# Saccharomyces cerevisiae Uncharacterized protein YDR461C-A (YDR461C-A)

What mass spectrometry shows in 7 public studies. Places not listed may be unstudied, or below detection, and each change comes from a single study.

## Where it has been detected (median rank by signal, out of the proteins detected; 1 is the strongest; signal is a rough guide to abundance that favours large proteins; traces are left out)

• colonies  no. 1200 of 2500 (1 study)
• cultured cells  no. 2100 of 3300 (5 studies, 650 to 2700)

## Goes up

• 10 h vs 0 h in sporulation medium — diploid SK1 budding yeast cells — 4.7-fold (n=3)
• 2 h glycerol at 37°C vs glucose, wild type — Saccharomyces cerevisiae BY4741 cells — 2.9-fold (n=4)

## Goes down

• whi2 deletion vs wild type — Saccharomyces cerevisiae P1 strain colonies grown 4 days on GMA medium — 1.7-fold (n=3)
• 2 h recovery vs YPE growth, wild type — Saccharomyces cerevisiae cells — 3.8-fold (n=3)
• ndt80 deletion vs wild type, both at 10 h in sporulation medium — diploid SK1 budding yeast cells — 8.7-fold (n=3)
• pho81 deletion vs wild type, both under phosphate starvation — Saccharomyces cerevisiae W303-derived yeast cells — 1.7-fold (n=3)
• atg13 pho81 double deletion vs wild type, both under phosphate starvation — Saccharomyces cerevisiae W303-derived yeast cells — 1.8-fold (n=3)
• atg13 deletion vs wild type, both under nitrogen starvation — Saccharomyces cerevisiae W303-derived yeast cells — 2.4-fold (n=3)
• atg13 pho81 double deletion vs wild type, both under nitrogen starvation — Saccharomyces cerevisiae W303-derived yeast cells — 2.3-fold (n=3)